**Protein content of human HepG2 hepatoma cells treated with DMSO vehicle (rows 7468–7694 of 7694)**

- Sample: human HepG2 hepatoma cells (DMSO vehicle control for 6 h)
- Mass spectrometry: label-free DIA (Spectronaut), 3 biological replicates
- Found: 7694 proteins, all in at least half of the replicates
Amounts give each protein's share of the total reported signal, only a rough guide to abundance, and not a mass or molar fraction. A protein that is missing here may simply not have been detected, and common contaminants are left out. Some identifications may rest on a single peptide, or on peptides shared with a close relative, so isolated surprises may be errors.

rank,symbol,protein,share (ppm)
7468,RIC1,Guanine nucleotide exchange factor subunit RIC1,1
7469,DUSP16,Dual specificity protein phosphatase 16,1
7470,NECTIN1,Nectin-1,1
7471,ZNF671,Zinc finger protein 671,1
7472,HDAC5,Histone deacetylase 5,1
7473,CCDC82,Coiled-coil domain-containing protein 82,1
7474,SLC2A9,"Solute carrier family 2, facilitated glucose transporter member 9",1
7475,TLE4,Transducin-like enhancer protein 4,1
7476,TNS2,Tensin-2,0.99
7477,MBTPS2,Membrane-bound transcription factor site-2 protease,0.99
7478,DENND5A,DENN domain-containing protein 5A,0.99
7479,TAFAZZIN,Tafazzin,0.98
7480,DTNA,Dystrobrevin alpha,0.98
7481,ZNF654,Zinc finger protein 654,0.98
7482,TSPYL2,Testis-specific Y-encoded-like protein 2,0.97
7483,ZNF625,Zinc finger protein 625,0.97
7484,C9orf85,Uncharacterized protein C9orf85,0.97
7485,TFAP4,Transcription factor AP-4,0.97
7486,DNAJC12,DnaJ homolog subfamily C member 12,0.97
7487,ZFYVE1,Zinc finger FYVE domain-containing protein 1,0.96
7488,RWDD3,RWD domain-containing protein 3,0.96
7489,WDR47,WD repeat-containing protein 47,0.96
7490,TRAF3IP1,TRAF3-interacting protein 1,0.95
7491,FHAD1,Forkhead-associated domain-containing protein 1,0.94
7492,EMILIN1,EMILIN-1,0.94
7493,CRIM1,Cysteine-rich motor neuron 1 protein,0.94
7494,ABCD4,Lysosomal cobalamin transporter ABCD4,0.93
7495,ACAP3,"Arf-GAP with coiled-coil, ANK repeat and PH domain-containing protein 3",0.92
7496,ATG12,Ubiquitin-like protein ATG12,0.91
7497,PYROXD1,Pyridine nucleotide-disulfide oxidoreductase domain-containing protein 1,0.9
7498,DNA2,DNA replication ATP-dependent helicase/nuclease DNA2,0.89
7499,KCNC4,Voltage-gated potassium channel KCNC4,0.89
7500,RHBDL2,Rhomboid-related protein 2,0.89
7501,TMEM249,Cation channel sperm-associated auxiliary subunit TMEM249,0.88
7502,ARSK,Arylsulfatase K,0.88
7503,AGTPBP1,Cytosolic carboxypeptidase 1,0.87
7504,FBXL17,F-box/LRR-repeat protein 17,0.87
7505,SS18L1,Calcium-responsive transactivator,0.87
7506,CPEB4,Cytoplasmic polyadenylation element-binding protein 4,0.87
7507,STRADB,STE20-related kinase adapter protein beta,0.87
7508,RIN1,Ras and Rab interactor 1,0.86
7509,ZSWIM5,Zinc finger SWIM domain-containing protein 5,0.86
7510,PITPNM2,Membrane-associated phosphatidylinositol transfer protein 2,0.85
7511,ZNF292,Zinc finger protein 292,0.85
7512,ZNF526,Zinc finger protein 526,0.85
7513,NUDT13,"NAD(P)H pyrophosphatase NUDT13, mitochondrial",0.84
7514,TINAGL1,Tubulointerstitial nephritis antigen-like,0.84
7515,CASD1,N-acetylneuraminate (7)9-O-acetyltransferase,0.84
7516,ZCCHC7,Zinc finger CCHC domain-containing protein 7,0.84
7517,PLIN4,Perilipin-4,0.83
7518,DGKQ,Diacylglycerol kinase theta,0.83
7519,HAUS7,HAUS augmin-like complex subunit 7,0.83
7520,TMEM62,Transmembrane protein 62,0.82
7521,LEPROT,Leptin receptor gene-related protein,0.82
7522,SLC7A11,Cystine/glutamate transporter,0.82
7523,DLG2,Disks large homolog 2,0.81
7524,FOSL2,Fos-related antigen 2,0.81
7525,KCTD7,BTB/POZ domain-containing protein KCTD7,0.81
7526,POMT1,Protein O-mannosyl-transferase 1,0.8
7527,FST,Follistatin,0.8
7528,MAP3K11,Mitogen-activated protein kinase kinase kinase 11,0.79
7529,ZFYVE26,Zinc finger FYVE domain-containing protein 26,0.78
7530,GDPGP1,GDP-D-glucose phosphorylase 1,0.78
7531,AASDH,Beta-alanine-activating enzyme,0.77
7532,DIS3L,DIS3-like exonuclease 1,0.77
7533,RHOQ,Rho-related GTP-binding protein RhoQ,0.77
7534,PPP1R37,Protein phosphatase 1 regulatory subunit 37,0.77
7535,MXD1,Max dimerization protein 1,0.77
7536,S100A11,Protein S100-A11,0.77
7537,KIF18A,Kinesin-like protein KIF18A,0.76
7538,FAM199X,Protein FAM199X,0.76
7539,OMA1,"Metalloendopeptidase OMA1, mitochondrial",0.76
7540,MKNK2,MAP kinase-interacting serine/threonine-protein kinase 2,0.75
7541,EME1,Structure-specific endonuclease subunit EME1,0.75
7542,PTS,6-pyruvoyl tetrahydrobiopterin synthase,0.74
7543,CPSF4L,Putative cleavage and polyadenylation specificity factor subunit 4-like protein,0.74
7544,USP18,Ubl carboxyl-terminal hydrolase 18,0.74
7545,CNTNAP4,Contactin-associated protein-like 4,0.73
7546,BRWD1,Bromodomain and WD repeat-containing protein 1,0.72
7547,MFAP3,Microfibril-associated glycoprotein 3,0.72
7548,AMD1,S-adenosylmethionine decarboxylase proenzyme,0.72
7549,BORCS6,BLOC-1-related complex subunit 6,0.72
7550,NPHP3,Nephrocystin-3,0.71
7551,SACS,Sacsin,0.71
7552,SYDE1,Rho GTPase-activating protein SYDE1,0.71
7553,ABHD18,Protein ABHD18,0.69
7554,PEX19,Peroxisomal biogenesis factor 19,0.69
7555,SCIN,Scinderin,0.69
7556,CUL9,Cullin-9,0.69
7557,ZNF157,Zinc finger protein 157,0.69
7558,NPHP4,Nephrocystin-4,0.69
7559,SMIM24,Small integral membrane protein 24,0.68
7560,APBB2,Amyloid beta precursor protein binding family B member 2,0.68
7561,BCL7A,B-cell CLL/lymphoma 7 protein family member A,0.68
7562,IFT46,Intraflagellar transport protein 46 homolog,0.67
7563,UQCR11,Cytochrome b-c1 complex subunit 10,0.67
7564,FAAP100,Fanconi anemia core complex-associated protein 100,0.66
7565,ZNF696,Zinc finger protein 696,0.66
7566,PPIP5K1,Inositol hexakisphosphate and diphosphoinositol-pentakisphosphate kinase 1,0.66
7567,AMER1,APC membrane recruitment protein 1,0.65
7568,FAM171A1,Protein FAM171A1,0.65
7569,ZNF133/ZNF697,Zinc finger protein 133,0.65
7570,BRWD3,Bromodomain and WD repeat-containing protein 3,0.65
7571,NEK4,Serine/threonine-protein kinase Nek4,0.64
7572,TFDP2,Transcription factor Dp-2,0.64
7573,RIT1,GTP-binding protein Rit1,0.64
7574,FBXW2,F-box/WD repeat-containing protein 2,0.63
7575,SFR1,Swi5-dependent recombination DNA repair protein 1 homolog,0.62
7576,RNFT1,E3 ubiquitin-protein ligase RNFT1,0.62
7577,INO80E,INO80 complex subunit E,0.61
7578,COL6A1,Collagen alpha-1(VI) chain,0.61
7579,ZNF503,Zinc finger protein 503,0.61
7580,HOXA5,Homeobox protein Hox-A5,0.6
7581,MREG,Melanoregulin,0.6
7582,SLC23A1,Solute carrier family 23 member 1,0.6
7583,NDST2,Bifunctional heparan sulfate N-deacetylase/N-sulfotransferase 2,0.59
7584,SKA3,Spindle and kinetochore-associated protein 3,0.59
7585,ZC3H12A,Endoribonuclease ZC3H12A,0.59
7586,ATXN7,Ataxin-7,0.59
7587,SH3YL1,SH3 domain-containing YSC84-like protein 1,0.58
7588,ZFP2,Zinc finger protein ZFP2,0.58
7589,DLG5,Disks large homolog 5,0.58
7590,ZNF146,Zinc finger protein OZF,0.57
7591,ZNF3,Zinc finger protein 3,0.57
7592,TRIM23,E3 ubiquitin-protein ligase TRIM23,0.56
7593,TRAK2,Trafficking kinesin-binding protein 2,0.56
7594,ATP9A,Probable phospholipid-transporting ATPase IIA,0.55
7595,NOS1,Nitric oxide synthase 1,0.55
7596,REST,RE1-silencing transcription factor,0.55
7597,PLAGL2,Zinc finger protein PLAGL2,0.54
7598,CDC7,Cell division cycle 7-related protein kinase,0.54
7599,ADA,Adenosine deaminase,0.53
7600,SLC25A35,Solute carrier family 25 member 35,0.53
7601,SAMTOR,S-adenosylmethionine sensor upstream of mTORC1,0.53
7602,BAIAP2L2,BAR/IMD domain-containing adapter protein 2-like 2,0.53
7603,AMMECR1,Nuclear protein AMMECR1,0.51
7604,CENPS,Centromere protein S,0.5
7605,ANKRD9,Ankyrin repeat domain-containing protein 9,0.5
7606,ZEB1,Zinc finger E-box-binding homeobox 1,0.5
7607,AP1M2,AP-1 complex subunit mu-2,0.5
7608,ANKRD44,Serine/threonine-protein phosphatase 6 regulatory ankyrin repeat subunit B,0.49
7609,CDO1,Cysteine dioxygenase type 1,0.49
7610,RASGRF2,Ras-specific guanine nucleotide-releasing factor 2,0.49
7611,SRGAP1,SLIT-ROBO Rho GTPase-activating protein 1,0.48
7612,ZNF195,Zinc finger protein 195,0.47
7613,ADGRG1,Adhesion G-protein coupled receptor G1,0.47
7614,ZKSCAN3,Zinc finger protein with KRAB and SCAN domains 3,0.46
7615,ZDHHC21,Palmitoyltransferase ZDHHC21,0.46
7616,KMT2C,Histone-lysine N-methyltransferase 2C,0.45
7617,PIK3C2G,Phosphatidylinositol 3-kinase C2 domain-containing subunit gamma,0.45
7618,SLC25A36,Solute carrier family 25 member 36,0.44
7619,ARL6,ADP-ribosylation factor-like protein 6,0.44
7620,ZNF407,Zinc finger protein 407,0.43
7621,VANGL1,Vang-like protein 1,0.43
7622,EFNB1,Ephrin-B1,0.43
7623,TMEM94,Transmembrane protein 94,0.43
7624,SLC25A32,Solute carrier family 25 member 32,0.43
7625,EPG5,Ectopic P granules protein 5 homolog,0.43
7626,EDEM1,ER degradation-enhancing alpha-mannosidase-like protein 1,0.43
7627,SLC43A2,Large neutral amino acids transporter small subunit 4,0.43
7628,ZNF773,Zinc finger protein 773,0.41
7629,ZNF417,Zinc finger protein 417,0.41
7630,AREL1,Apoptosis-resistant E3 ubiquitin protein ligase 1,0.41
7631,POLR2D,DNA-directed RNA polymerase II subunit RPB4,0.41
7632,ZNF792,Zinc finger protein 792,0.4
7633,PXK,PX domain-containing protein kinase-like protein,0.4
7634,ZNF135,Zinc finger protein 135,0.4
7635,CLSTN1,Calsyntenin-1,0.39
7636,AIG1,Androgen-induced gene 1 protein,0.39
7637,KDM5B,Lysine-specific demethylase 5B,0.39
7638,LRRC58,Leucine-rich repeat-containing protein 58,0.39
7639,TRAM2,Translocating chain-associated membrane protein 2,0.39
7640,CDK18,Cyclin-dependent kinase 18,0.39
7641,TRIM13,E3 ubiquitin-protein ligase TRIM13,0.38
7642,SCOC,Short coiled-coil protein,0.38
7643,ZNF397,Zinc finger protein 397,0.38
7644,TUFT1,Tuftelin,0.38
7645,YY1AP1,YY1-associated protein 1,0.37
7646,CDT1,DNA replication factor Cdt1,0.37
7647,PCOLCE,Procollagen C-endopeptidase enhancer 1,0.36
7648,ANXA13,Annexin A13,0.36
7649,PNPLA3,1-acylglycerol-3-phosphate O-acyltransferase PNPLA3,0.36
7650,ZNF121,Zinc finger protein 121,0.36
7651,NOCT,Nocturnin,0.35
7652,FHIP2B,FHF complex subunit HOOK-interacting protein 2B,0.35
7653,KLHL21,Kelch-like protein 21,0.35
7654,MRFAP1L2,MORF4 family associated protein 1 like 2,0.34
7655,JARID2,Protein Jumonji,0.34
7656,NEGR1,Neuronal growth regulator 1,0.33
7657,ZXDC,Zinc finger protein ZXDC,0.33
7658,CEP68,Centrosomal protein of 68 kDa,0.32
7659,VPS26C,Vacuolar protein sorting-associated protein 26C,0.32
7660,UBE3B,Ubiquitin-protein ligase E3B,0.32
7661,ZNF548,Zinc finger protein 548,0.31
7662,ABCC5,ATP-binding cassette sub-family C member 5,0.31
7663,O00370,LINE-1 retrotransposable element ORF2 protein,0.29
7664,NR0B2,Nuclear receptor subfamily 0 group B member 2,0.29
7665,GJC2,Gap junction gamma-2 protein,0.26
7666,MFGE8,Lactadherin,0.26
7667,ZNF594,Zinc finger protein 594,0.25
7668,CPEB2/CPEB3,Cytoplasmic polyadenylation element-binding protein 2,0.25
7669,TMTC4,Protein O-mannosyl-transferase TMTC4,0.24
7670,TIPIN,TIMELESS-interacting protein,0.22
7671,HNF1B,Hepatocyte nuclear factor 1-beta,0.21
7672,ZKSCAN2,Zinc finger protein with KRAB and SCAN domains 2,0.21
7673,TEP1,Telomerase protein component 1,0.2
7674,C6orf136,Uncharacterized protein C6orf136,0.2
7675,ZNF555,Zinc finger protein 555,0.19
7676,DENND4B,DENN domain-containing protein 4B,0.19
7677,ZBTB17,Zinc finger and BTB domain-containing protein 17,0.19
7678,TMEM14DP/TMEM14B,Transmembrane protein 14DP,0.18
7679,NAGS,"N-acetylglutamate synthase, mitochondrial",0.16
7680,LIX1L,LIX1-like protein,0.16
7681,SPIN2A/SPIN2B,Spindlin-2A,0.14
7682,NRIP1,Nuclear receptor-interacting protein 1,0.14
7683,ZNF557,Zinc finger protein 557,0.14
7684,SLC36A1,Proton-coupled amino acid transporter 1,0.14
7685,ZNF331,Zinc finger protein 331,0.12
7686,GARNL3,GTPase-activating Rap/Ran-GAP domain-like protein 3,0.12
7687,ARHGEF3,Rho guanine nucleotide exchange factor 3,0.11
7688,MICU3,"Calcium uptake protein 3, mitochondrial",0.11
7689,TNFRSF10D,Tumor necrosis factor receptor superfamily member 10D,0.095
7690,FNIP1/FNIP2,Folliculin-interacting protein 1,0.091
7691,TRAPPC2/TRAPPC2B,Trafficking protein particle complex subunit 2,0.089
7692,DNAAF4,Dynein axonemal assembly factor 4,0.08
7693,RNASE4,Ribonuclease 4,0.072
7694,BBX,HMG box transcription factor BBX,0.072